**MTHFR (Methylenetetrahydrofolate reductase) in Sus scrofa [A0A286ZMK3]**

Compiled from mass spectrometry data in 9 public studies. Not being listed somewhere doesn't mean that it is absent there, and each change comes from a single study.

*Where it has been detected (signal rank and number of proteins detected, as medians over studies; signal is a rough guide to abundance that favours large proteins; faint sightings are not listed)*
* endometrium	rank 1700 of 5100 (1 study)
* right atrium	rank 2000 of 5200 (1 study)
* liver	rank 2200 of 5600 (1 study)
* left atrium	rank 2200 of 5200 (1 study)
* right ventricle	rank 2200 of 5000 (1 study)
* pituitary gland	rank 2600 of 6400 (1 study)
* pancreas	rank 2800 of 6500 (2 studies, 2700 to 2800)
* left ventricle	rank 2400 of 5000 (1 study)
* longissimus dorsi muscle	rank 2600 of 5100 (1 study)
* lung	rank 2600 of 4600 (1 study)
* lung	rank 4200 of 6100 (1 study)